Small molecules in lung of sedentary adult male F344 rats (reversed-phase LC-MS, positive mode)

This material is whole lung from adult male Fischer 344 rats kept sedentary as controls in an eight-week treadmill training study. Controls spent a short daily session on a stationary treadmill, matching the handling of the exercised animals. Lung powder was extracted and profiled by untargeted reversed-phase LC-MS in positive ionisation mode, a setup well suited to choline-containing lipids and acylcarnitines.

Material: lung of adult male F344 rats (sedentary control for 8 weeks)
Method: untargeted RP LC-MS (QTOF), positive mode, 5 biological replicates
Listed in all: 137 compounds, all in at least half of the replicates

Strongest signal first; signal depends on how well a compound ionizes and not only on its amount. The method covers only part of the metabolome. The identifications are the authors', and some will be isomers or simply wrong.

1. LPC 16:0
2. LPC 18:2
3. LPC 20:4
4. PC 32:2
5. PC 34:1
6. CAR 2:0
7. PC 32:1
8. CAR 18:1
9. LPC 18:1
10. LPC 20:3
11. PC 36:2
12. CAR 16:0
13. PC 32:0
14. CAR 18:0
15. PC 36:3
16. PC 34:2
17. PC 30:0
18. Nicotinamide
19. CAR 14:0
20. PC 28:0
21. LPC 16:1
22. PC 36:4
23. SM 42:2;O2
24. LPC 17:0
25. SM 34:2;O2
26. DG 34:2
27. DG 36:3
28. CAR 18:2
29. CAR 4:0
30. PC 34:4
31. SM 40:1;O2
32. PC 34:3
33. CAR 12:0
34. CAR 16:1
35. CAR 5:0
36. MG 18:1
37. Sphingosine
38. CAR 14:1
39. DG 34:1
40. PC 38:6
41. Deoxyguanosine
42. CAR 3:0
43. PC 40:6
44. LPC 14:0
45. Glycerophosphocholine
46. CAR 6:0
47. LPC 20:0
48. CAR 16:3
49. LPC 15:0
50. Sphinganine
51. SM 38:1;O2
52. SM 40:2;O2
53. SM 36:1;O2
54. PC 40:8
55. Carnitine
56. DG 18:1_18:1
57. Valine
58. MG 16:0
59. CAR 4:0;OH
60. CAR 10:0
61. SM 36:2;O2
62. CAR 8:0
63. CAR 20:0
64. Tryptophan
65. CAR 10:1
66. Creatine
67. Leucine or Isoleucine
68. PC 33:2
69. Uric acid
70. Hypoxanthine
71. CAR 5:0;OH
72. Proline
73. SM 32:1;O2
74. Alanine
75. 5'-Methylthioadenosine
76. Cholesterol
77. DG 32:0
78. Sphingosine 1-phosphate
79. Leucine
80. Guanine
81. CAR 16:2
82. Phenylalanine
83. CAR 12:1
84. LPE 18:0
85. Choline
86. Glucose
87. GMP
88. Spermidine
89. Pantothenic acid
90. DG 32:1
91. Ile-Pro
92. CAR 14:2
93. CAR 10:0;OH
94. Glycocholic acid
95. Isoleucine
96. Spermine
97. gamma-Glutamylleucine
98. alpha-Tocopherol
99. Leu-Pro
100. Indole-3-propionic acid
101. CAR 8:0;OH
102. N-Acetylleucine
103. LPE 18:2
104. Methionine
105. SM 32:2;O2
106. FA 18:2
107. CAR 8:1
108. Citric acid
109. Glutamine
110. Biliverdin
111. Indoleacetic acid
112. CAR 5:1
113. Serotonin
114. FA 12:0;NH2
115. SM 35:1;O2
116. FA 18:1
117. Aminobutyric acid
118. Cytidine
119. Glu-Phe
120. CAR 11:0
121. gamma-Glutamylisoleucine
122. Pyridoxamine
123. gamma-Glutamyltyrosine
124. Pro-Phe
125. 2-Piperidinone
126. Kynurenine
127. Hippuric acid
128. Deoxycholic acid
129. Phe-Phe
130. Ile-Val
131. CAR 9:0
132. N-Acetylserotonin
133. Lysine
134. 1-Methyladenosine
135. Phe-Trp
136. Indole-3-lactic acid
137. Ser-Leu

The most intense features are lysophosphatidylcholines, with LPC 16:0 first, and phosphatidylcholines such as PC 32:2 and PC 34:1. This is consistent with the lung's large content of surfactant and membrane phospholipids. Acetylcarnitine and long-chain acylcarnitines also rank near the top, and nicotinamide is among the more prominent polar metabolites.